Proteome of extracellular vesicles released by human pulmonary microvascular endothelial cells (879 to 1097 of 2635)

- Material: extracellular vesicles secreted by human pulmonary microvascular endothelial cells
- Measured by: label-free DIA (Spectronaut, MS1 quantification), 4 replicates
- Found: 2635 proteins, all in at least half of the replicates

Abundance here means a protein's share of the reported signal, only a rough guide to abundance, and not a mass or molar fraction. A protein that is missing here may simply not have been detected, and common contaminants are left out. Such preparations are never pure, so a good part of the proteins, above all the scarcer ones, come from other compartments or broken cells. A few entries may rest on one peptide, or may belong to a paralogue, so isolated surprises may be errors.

rank,gene,accession,protein_name,share (%),detected_in,known_location
879,PCMT1,P22061,Protein-L-isoaspartate(D-aspartate) O-methyltransferase,0.013,4/4,cytoplasm and cytosol
880,TIMP2,P16035,Metalloproteinase inhibitor 2,0.013,4/4,secreted
881,NAP1L4,Q99733,Nucleosome assembly protein 1-like 4,0.013,3/4,nucleus and cytoplasm
882,FAT1,Q14517,Protocadherin Fat 1,0.013,4/4,cell membrane and nucleus
883,PSMC1,P62191,26S proteasome regulatory subunit 4,0.013,3/4,cytoplasm and nucleus
884,EIF3B,P55884,Eukaryotic translation initiation factor 3 subunit B,0.013,4/4,cytoplasm and stress granule
885,CD2AP,Q9Y5K6,CD2-associated protein,0.013,3/4,cytoplasm and cytoskeleton
886,CHRDL1,Q9BU40,Chordin-like protein 1,0.013,4/4,secreted
887,HSD17B10,Q99714,3-hydroxyacyl-CoA dehydrogenase type-2,0.013,3/4,mitochondrion
888,DDAH1,O94760,"N(G),N(G)-dimethylarginine dimethylaminohydrolase 1",0.013,4/4,
889,HNRNPUL1,Q9BUJ2,Heterogeneous nuclear ribonucleoprotein U-like protein 1,0.013,3/4,nucleus
890,GGCT,O75223,Gamma-glutamylcyclotransferase,0.013,4/4,
891,SNRPD2,P62316,Small nuclear ribonucleoprotein Sm D2,0.013,3/4,cytoplasm and cytosol
892,CUL4B,Q13620,Cullin-4B,0.013,4/4,cytoplasm and nucleus
893,BUB3,O43684,Mitotic checkpoint protein BUB3,0.013,3/4,nucleus and chromosome
894,ME1,P48163,NADP-dependent malic enzyme,0.013,4/4,cytoplasm
895,DSG2,Q14126,Desmoglein-2,0.013,3/4,cell membrane and cell junction
896,SLC29A1,Q99808,Equilibrative nucleoside transporter 1,0.012,4/4,basolateral cell membrane and apical cell membrane
897,RUVBL1,Q9Y265,RuvB-like 1,0.012,4/4,nucleus and nucleoplasm
898,AP3D1,O14617,AP-3 complex subunit delta-1,0.012,4/4,cytoplasm and Golgi
899,CTNNB1,P35222,Catenin beta-1,0.012,4/4,cytoplasm and nucleus
900,GBE1,Q04446,"1,4-alpha-glucan-branching enzyme",0.012,4/4,
901,PPP1R7,Q15435,Protein phosphatase 1 regulatory subunit 7,0.012,3/4,nucleus
902,VDAC3,Q9Y277,Non-selective voltage-gated ion channel VDAC3,0.012,4/4,mitochondrion and membrane
903,CDC37,Q16543,Hsp90 co-chaperone Cdc37,0.012,4/4,cytoplasm
904,COPB1,P53618,Coatomer subunit beta,0.012,4/4,cytoplasm and Golgi
905,NAA15,Q9BXJ9,"N-alpha-acetyltransferase 15, NatA auxiliary subunit",0.012,4/4,cytoplasm and nucleus
906,MTAP,Q13126,S-methyl-5'-thioadenosine phosphorylase,0.012,4/4,cytoplasm and nucleus
907,CYRIB,Q9NUQ9,CYFIP-related Rac1 interactor B,0.012,4/4,membrane and mitochondrion
908,SNX1,Q13596,Sorting nexin-1,0.012,4/4,endosome membrane and Golgi
909,NAPA,P54920,Alpha-soluble NSF attachment protein,0.012,4/4,cell membrane
910,EPHB4,P54760,Ephrin type-B receptor 4,0.012,4/4,cell membrane
911,SNRPD1,P62314,Small nuclear ribonucleoprotein Sm D1,0.012,4/4,cytoplasm and cytosol
912,GNAI1,P63096,Guanine nucleotide-binding protein G(i) subunit alpha-1,0.012,4/4,nucleus and cytoplasm
913,DYNC1LI1,Q9Y6G9,Cytoplasmic dynein 1 light intermediate chain 1,0.012,3/4,cytoplasm and chromosome
914,GMPPB,Q9Y5P6,Mannose-1-phosphate guanylyltransferase catalytic subunit beta,0.012,4/4,cytoplasm
915,RPL10,P27635,Large ribosomal subunit protein uL16,0.012,4/4,cytoplasm
916,RPL11,P62913,Large ribosomal subunit protein uL5,0.012,3/4,nucleus and nucleolus
917,XYLT2,Q9H1B5,Xylosyltransferase 2,0.012,3/4,Golgi and secreted
918,SSRP1,Q08945,FACT complex subunit SSRP1,0.012,4/4,nucleus and nucleolus
919,GOLM1,Q8NBJ4,Golgi membrane protein 1,0.012,3/4,Golgi
920,KIF2A,O00139,Kinesin-like protein KIF2A,0.012,3/4,cytoplasm and cytoskeleton
921,DKK3,Q9UBP4,Dickkopf-related protein 3,0.012,4/4,secreted
922,GSTP1,P09211,Glutathione S-transferase P,0.012,4/4,cytoplasm and mitochondrion
923,PTPA,Q15257,Serine/threonine-protein phosphatase 2A activator,0.012,4/4,cytoplasm and nucleus
924,SRSF2,Q01130,Serine/arginine-rich splicing factor 2,0.012,3/4,nucleus and nucleoplasm
925,PSMC6,P62333,26S proteasome regulatory subunit 10B,0.012,4/4,cytoplasm and nucleus
926,NOTCH2,Q04721,Neurogenic locus notch homolog protein 2,0.012,4/4,cell membrane and nucleus
927,F10,P00742,Coagulation factor X,0.012,3/4,secreted
928,LMAN2,Q12907,Vesicular integral-membrane protein VIP36,0.012,4/4,endoplasmic reticulum and Golgi
929,SCAMP1,O15126,Secretory carrier-associated membrane protein 1,0.012,4/4,Golgi and recycling endosome membrane
930,TOM1L1,O75674,TOM1-like protein 1,0.012,3/4,Golgi and endosome membrane
931,NEDD8,Q15843,Ubiquitin-like protein NEDD8,0.012,4/4,nucleus
932,HINT1,P49773,Adenosine 5'-monophosphoramidase HINT1,0.012,3/4,cytoplasm and nucleus
933,AHSA1,O95433,Activator of 90 kDa heat shock protein ATPase homolog 1,0.012,4/4,cytoplasm and cytosol
934,PLAT,P00750,Tissue-type plasminogen activator,0.012,4/4,secreted and extracellular space
935,RPL8,P62917,Large ribosomal subunit protein uL2,0.012,3/4,cytoplasm
936,GMDS,O60547,"GDP-mannose 4,6 dehydratase",0.012,4/4,
937,MINK1,Q8N4C8,Misshapen-like kinase 1,0.012,4/4,cytoplasm and postsynaptic density
938,ETFA,P13804,"Electron transfer flavoprotein subunit alpha, mitochondrial",0.012,4/4,mitochondrion
939,GPI,P06744,Glucose-6-phosphate isomerase,0.012,4/4,cytoplasm and secreted
940,WDR82,Q6UXN9,WD repeat-containing protein 82,0.012,4/4,nucleus and chromosome
941,PSMD3,O43242,26S proteasome non-ATPase regulatory subunit 3,0.012,4/4,
942,PPIB,P23284,Peptidyl-prolyl cis-trans isomerase B,0.012,4/4,virion and endoplasmic reticulum
943,DYNC1LI2,O43237,Cytoplasmic dynein 1 light intermediate chain 2,0.012,4/4,cytoplasm and cytoskeleton
944,CSTB,P04080,Cystatin-B,0.012,3/4,cytoplasm and nucleus
945,CD274,Q9NZQ7,Programmed cell death 1 ligand 1,0.012,4/4,cell membrane and early endosome membrane
946,TPP2,P29144,Tripeptidyl-peptidase 2,0.011,3/4,cytoplasm and nucleus
947,STXBP3,O00186,Syntaxin-binding protein 3,0.011,4/4,cytoplasm and cytosol
948,BMP1,P13497,Bone morphogenetic protein 1,0.011,4/4,Golgi and secreted
949,RPL37AP8/RPL37A,A6NKH3,Putative ribosomal protein eL43-like,0.011,4/4,
950,RAB8A,P61006,Ras-related protein Rab-8A,0.011,4/4,cell membrane and Golgi
951,SRM,P19623,Spermidine synthase,0.011,4/4,
952,BST1,Q10588,ADP-ribosyl cyclase/cyclic ADP-ribose hydrolase 2,0.011,3/4,cell membrane
953,SRRM2,Q9UQ35,Serine/arginine repetitive matrix protein 2,0.011,3/4,nucleus
954,PRPF8,Q6P2Q9,Pre-mRNA-processing-splicing factor 8,0.011,4/4,nucleus
955,PRCP,P42785,Lysosomal Pro-X carboxypeptidase,0.011,3/4,lysosome
956,RARS1,P54136,"Arginine--tRNA ligase, cytoplasmic",0.011,3/4,cytoplasm and cytosol
957,RPL28,P46779,Large ribosomal subunit protein eL28,0.011,4/4,cytoplasm
958,BLVRA,P53004,Biliverdin reductase A,0.011,3/4,cytoplasm and cytosol
959,MARCKSL1,P49006,MARCKS-related protein,0.011,4/4,cytoplasm and cytoskeleton
960,SEC23IP,Q9Y6Y8,SEC23-interacting protein,0.011,4/4,cytoplasmic vesicle and copii-coated vesicle membrane
961,DEK,P35659,Protein DEK,0.011,4/4,nucleus
962,CSNK1A1,P48729,Casein kinase I isoform alpha,0.011,3/4,cytoplasm and cytoskeleton
963,IDH3B,O43837,"Isocitrate dehydrogenase [NAD] subunit beta, mitochondrial",0.011,4/4,mitochondrion
964,TXNL1,O43396,Thioredoxin-like protein 1,0.011,4/4,cytoplasm and nucleus
965,GAR1,Q9NY12,H/ACA ribonucleoprotein complex subunit 1,0.011,3/4,nucleus and nucleolus
966,BASP1,P80723,Brain acid soluble protein 1,0.011,4/4,cell membrane and cell projection
967,CD82,P27701,CD82 antigen,0.011,4/4,cell membrane and cytoplasmic vesicle
968,S100A16,Q96FQ6,Protein S100-A16,0.011,3/4,nucleus and nucleolus
969,TSN,Q15631,Translin,0.011,4/4,cytoplasm and nucleus
970,PRNP,P04156,Major prion protein,0.011,4/4,cell membrane and Golgi
971,TPBG,Q13641,Trophoblast glycoprotein,0.011,4/4,cell membrane
972,ATIC,P31939,Bifunctional purine biosynthesis protein ATIC,0.011,4/4,cytoplasm and cytosol
973,EHD4,Q9H223,EH domain-containing protein 4,0.011,4/4,early endosome membrane and recycling endosome membrane
974,CHMP4A,Q9BY43,Charged multivesicular body protein 4a,0.011,4/4,cytoplasmic vesicle membrane and late endosome membrane
975,FUT8,Q9BYC5,"Alpha-(1,6)-fucosyltransferase",0.011,3/4,Golgi
976,TRAPPC3,O43617,Trafficking protein particle complex subunit 3,0.011,4/4,Golgi and endoplasmic reticulum
977,NDRG3,Q9UGV2,Protein NDRG3,0.011,3/4,
978,CTSF,Q9UBX1,Cathepsin F,0.011,3/4,lysosome
979,ROBO1,Q9Y6N7,Roundabout homolog 1,0.011,4/4,cell membrane and cell projection
980,KIF5B,P33176,Kinesin-1 heavy chain,0.011,4/4,cytoplasm and cytoskeleton
981,ESD,P10768,S-formylglutathione hydrolase,0.011,4/4,cytoplasm and cytoplasmic vesicle
982,FEN1,P39748,Flap endonuclease 1,0.011,4/4,nucleus and nucleolus
983,CRYM,Q14894,Ketimine reductase mu-crystallin,0.011,4/4,cytoplasm
984,COBL,O75128,Protein cordon-bleu,0.011,4/4,cell membrane and cytoplasm
985,LSM8,O95777,U6 snRNA-associated Sm-like protein LSm8,0.011,3/4,nucleus
986,MYO1C,O00159,Unconventional myosin-Ic,0.011,4/4,cytoplasm and nucleus
987,FOLH1/FOLH1B,Q04609,Glutamate carboxypeptidase 2,0.011,3/4,cell membrane and cytoplasm
988,RBM12,Q9NTZ6,RNA-binding protein 12,0.011,4/4,nucleus
989,KTN1,Q86UP2,Kinectin,0.011,4/4,endoplasmic reticulum
990,IDH2,P48735,"Isocitrate dehydrogenase [NADP], mitochondrial",0.011,4/4,mitochondrion
991,NNMT,P40261,Nicotinamide N-methyltransferase,0.011,3/4,cytoplasm
992,YWHAG,P61981,14-3-3 protein gamma,0.011,4/4,cytoplasm and cytosol
993,VARS1,P26640,Valine--tRNA ligase,0.011,4/4,
994,NUTF2,P61970,Nuclear transport factor 2,0.011,3/4,cytoplasm and cytosol
995,BZW1,Q7L1Q6,eIF5-mimic protein 2,0.011,4/4,
996,APEX1,P27695,DNA repair nuclease/redox regulator APEX1,0.011,4/4,nucleus and nucleolus
997,COL8A1,P27658,Collagen alpha-1(VIII) chain,0.011,4/4,secreted and extracellular space
998,PCBD1,P61457,Pterin-4-alpha-carbinolamine dehydratase,0.011,3/4,cytoplasm and nucleus
999,PSMD12,O00232,26S proteasome non-ATPase regulatory subunit 12,0.011,4/4,
1000,MAPK3,P27361,Mitogen-activated protein kinase 3,0.011,4/4,cytoplasm and nucleus
1001,HNRNPDL,O14979,Heterogeneous nuclear ribonucleoprotein D-like,0.011,3/4,nucleus and cytoplasm
1002,DDX21,Q9NR30,Nucleolar RNA helicase 2,0.011,4/4,nucleus and nucleolus
1003,PSMC4,P43686,26S proteasome regulatory subunit 6B,0.011,3/4,cytoplasm and nucleus
1004,SF3A1,Q15459,Splicing factor 3A subunit 1,0.011,4/4,nucleus
1005,DDB2,Q92466,DNA damage-binding protein 2,0.011,3/4,nucleus and chromosome
1006,VPS36,Q86VN1,Vacuolar protein-sorting-associated protein 36,0.011,3/4,cytoplasm and endosome
1007,DIRAS2,Q96HU8,GTP-binding protein Di-Ras2,0.011,3/4,cell membrane
1008,NUDC,Q9Y266,Nuclear migration protein nudC,0.011,4/4,cytoplasm and cytoskeleton
1009,ALDH6A1,Q02252,"Methylmalonate-semialdehyde/malonate-semialdehyde dehydrogenase [acylating], mitochondrial",0.011,3/4,mitochondrion
1010,DDX42,Q86XP3,ATP-dependent RNA helicase DDX42,0.01,3/4,cytoplasm and nucleus
1011,CC2D1A,Q6P1N0,Coiled-coil and C2 domain-containing protein 1A,0.01,4/4,cytoplasm and nucleus
1012,SEC23A,Q15436,Protein transport protein Sec23A,0.01,4/4,cytoplasmic vesicle and copii-coated vesicle membrane
1013,RTN1,Q16799,Reticulon-1,0.01,4/4,endoplasmic reticulum and Golgi
1014,TM4SF1,P30408,Transmembrane 4 L6 family member 1,0.01,4/4,membrane
1015,VPS26A,O75436,Vacuolar protein sorting-associated protein 26A,0.01,3/4,cytoplasm and endosome membrane
1016,SKP1,P63208,S-phase kinase-associated protein 1,0.01,4/4,
1017,CAB39,Q9Y376,Calcium-binding protein 39,0.01,4/4,cytoplasm
1018,FKBP4,Q02790,Peptidyl-prolyl cis-trans isomerase FKBP4,0.01,4/4,cytoplasm and cytosol
1019,SEMA3D,O95025,Semaphorin-3D,0.01,4/4,secreted
1020,VAMP5,O95183,Vesicle-associated membrane protein 5,0.01,3/4,cell membrane and endomembrane system
1021,SLC17A6,Q9P2U8,Vesicular glutamate transporter 2,0.01,3/4,cytoplasmic vesicle and secretory vesicle
1022,IPO7,O95373,Importin-7,0.01,4/4,cytoplasm and nucleus
1023,DAG1,Q14118,Dystroglycan 1,0.01,4/4,secreted and extracellular space
1024,SNRNP200,O75643,U5 small nuclear ribonucleoprotein 200 kDa helicase,0.01,3/4,nucleus
1025,SNX12,Q9UMY4,Sorting nexin-12,0.01,4/4,membrane
1026,GLA,P06280,Alpha-galactosidase A,0.01,3/4,lysosome
1027,KIF23,Q02241,Kinesin-like protein KIF23,0.01,4/4,nucleus and cytoplasm
1028,VDAC1,P21796,Non-selective voltage-gated ion channel VDAC1,0.01,4/4,mitochondrion and cell membrane
1029,ELAVL1,Q15717,ELAV-like protein 1,0.01,4/4,cytoplasm and nucleus
1030,STXBP2,Q15833,Syntaxin-binding protein 2,0.01,4/4,
1031,CNN2,Q99439,Calponin-2,0.01,3/4,
1032,GSTO1,P78417,Glutathione S-transferase omega-1,0.01,4/4,cytoplasm and cytosol
1033,SEC31A,O94979,Protein transport protein Sec31A,0.01,4/4,cytoplasm and cytoplasmic vesicle
1034,TENM3,Q9P273,Teneurin-3,0.01,3/4,cell membrane and cell projection
1035,PPA1,Q15181,Inorganic pyrophosphatase,0.01,4/4,cytoplasm
1036,GYG1,P46976,Glycogenin-1,0.01,3/4,cytoplasm and nucleus
1037,TIPRL,O75663,TIP41-like protein,0.01,3/4,cytoplasm
1038,CDK1,P06493,Cyclin-dependent kinase 1,0.01,4/4,nucleus and cytoplasm
1039,SNX6,Q9UNH7,Sorting nexin-6,0.01,4/4,early endosome and early endosome membrane
1040,SSB,P05455,Lupus La protein,0.01,4/4,nucleus
1041,GJA1,P17302,Gap junction alpha-1 protein,0.01,4/4,cell membrane and cell junction
1042,SNX2,O60749,Sorting nexin-2,0.01,4/4,early endosome membrane and cell projection
1043,GPD1L,Q8N335,Glycerol-3-phosphate dehydrogenase 1-like protein,0.01,4/4,cytoplasm
1044,PTPRK,Q15262,Receptor-type tyrosine-protein phosphatase kappa,0.01,3/4,cell junction and adherens junction
1045,U2AF2,P26368,Splicing factor U2AF 65 kDa subunit,0.01,3/4,nucleus
1046,EPB41L1,Q9H4G0,Band 4.1-like protein 1,0.01,3/4,cytoplasm and cytoskeleton
1047,AXL,P30530,Tyrosine-protein kinase receptor UFO,0.01,4/4,cell membrane
1048,GLS,O94925,"Glutaminase kidney isoform, mitochondrial",0.0099,3/4,mitochondrion and cytoplasm
1049,HSPA4L,O95757,Heat shock 70 kDa protein 4L,0.0099,4/4,cytoplasm and nucleus
1050,VNN1,O95497,Pantetheinase,0.0099,2/4,cell membrane
1051,ITGA1,P56199,Integrin alpha-1,0.0099,3/4,membrane
1052,COPS5,Q92905,COP9 signalosome complex subunit 5,0.0098,4/4,cytoplasm and cytosol
1053,SLC17A7,Q9P2U7,Vesicular glutamate transporter 1,0.0098,3/4,cytoplasmic vesicle and secretory vesicle
1054,LMNB1,P20700,Lamin-B1,0.0098,4/4,nucleus
1055,PRKAR1A,P10644,cAMP-dependent protein kinase type I-alpha regulatory subunit,0.0097,3/4,cell membrane
1056,PPP5C,P53041,Serine/threonine-protein phosphatase 5,0.0097,4/4,nucleus and cytoplasm
1057,LANCL2,Q9NS86,LanC-like protein 2,0.0097,3/4,nucleus and cytoplasm
1058,GNA11,P29992,Guanine nucleotide-binding protein subunit alpha-11,0.0097,4/4,cell membrane and cytoplasm
1059,COL4A2,P08572,Collagen alpha-2(IV) chain,0.0097,4/4,secreted and extracellular space
1060,EEF1E1,O43324,Eukaryotic translation elongation factor 1 epsilon-1,0.0097,3/4,cytoplasm and cytosol
1061,PFN2,P35080,Profilin-2,0.0096,4/4,cytoplasm and cytoskeleton
1062,RPL9,P32969,Large ribosomal subunit protein uL6,0.0096,3/4,cytoplasm
1063,PGM3,O95394,Phosphoacetylglucosamine mutase,0.0096,4/4,
1064,PREP,P48147,Prolyl endopeptidase,0.0096,4/4,cytoplasm
1065,NCSTN,Q92542,Nicastrin,0.0096,4/4,membrane and cytoplasmic vesicle membrane
1066,THYN1,Q9P016,Thymocyte nuclear protein 1,0.0096,3/4,nucleus
1067,NME1,P15531,Nucleoside diphosphate kinase A,0.0096,3/4,cytoplasm and nucleus
1068,RHOT2,Q8IXI1,Mitochondrial Rho GTPase 2,0.0096,3/4,mitochondrion
1069,CEP55,Q53EZ4,Centrosomal protein of 55 kDa,0.0096,4/4,cytoplasm and cytoskeleton
1070,GPRC5B,Q9NZH0,G-protein coupled receptor family C group 5 member B,0.0096,2/4,cell membrane and cytoplasmic vesicle membrane
1071,PURB,Q96QR8,Transcriptional regulator protein Pur-beta,0.0095,4/4,nucleus
1072,CD58,P19256,Lymphocyte function-associated antigen 3,0.0095,3/4,cell membrane
1073,HPCAL1,P37235,Hippocalcin-like protein 1,0.0095,4/4,membrane
1074,NDUFV1,P49821,"NADH dehydrogenase [ubiquinone] flavoprotein 1, mitochondrial",0.0095,4/4,mitochondrion
1075,KRT19,P08727,"Keratin, type I cytoskeletal 19",0.0095,3/4,
1076,P4HB,P07237,Protein disulfide-isomerase,0.0095,4/4,endoplasmic reticulum and melanosome
1077,MAPRE1,Q15691,Microtubule-associated protein RP/EB family member 1,0.0094,3/4,cytoplasm and cytoskeleton
1078,NEU1,Q99519,Sialidase-1,0.0094,3/4,lysosome and cell membrane
1079,PRRT2,Q7Z6L0,Proline-rich transmembrane protein 2,0.0094,3/4,cell membrane and presynaptic cell membrane
1080,SNF8,Q96H20,Vacuolar-sorting protein SNF8,0.0094,3/4,cytoplasm and endosome membrane
1081,OSMR,Q99650,Oncostatin-M-specific receptor subunit beta,0.0094,3/4,membrane
1082,C1QL1,O75973,C1q-related factor,0.0094,3/4,secreted
1083,HAPLN3,Q96S86,Hyaluronan and proteoglycan link protein 3,0.0093,4/4,secreted and extracellular space
1084,HMGCS1,Q01581,"Hydroxymethylglutaryl-CoA synthase, cytoplasmic",0.0093,3/4,cytoplasm
1085,BSG,P35613,Basigin,0.0093,4/4,melanosome and cell membrane
1086,ATP2B4,P23634,Plasma membrane calcium-transporting ATPase 4,0.0093,4/4,cell membrane and cell projection
1087,CYC1,P08574,"Cytochrome c1, heme protein, mitochondrial",0.0092,4/4,mitochondrion
1088,SERPINF1,P36955,Pigment epithelium-derived factor,0.0092,3/4,secreted and melanosome
1089,DPP3,Q9NY33,Dipeptidyl peptidase 3,0.0092,4/4,cytoplasm and cytosol
1090,PTPRF,P10586,Receptor-type tyrosine-protein phosphatase F,0.0092,4/4,membrane
1091,INF2,Q27J81,Inverted formin-2,0.0091,3/4,cytoplasm and perinuclear region
1092,GLIPR2,Q9H4G4,Golgi-associated plant pathogenesis-related protein 1,0.0091,4/4,Golgi
1093,RABGGTA,Q92696,Geranylgeranyl transferase type-2 subunit alpha,0.0091,4/4,
1094,GMFB,P60983,Glia maturation factor beta,0.0091,4/4,
1095,GRHPR,Q9UBQ7,Glyoxylate reductase/hydroxypyruvate reductase,0.0091,3/4,
1096,PDGFC,Q9NRA1,Platelet-derived growth factor C,0.0091,4/4,cytoplasm and cytosol
1097,TNPO1,Q92973,Transportin-1,0.0091,4/4,cytoplasm and nucleus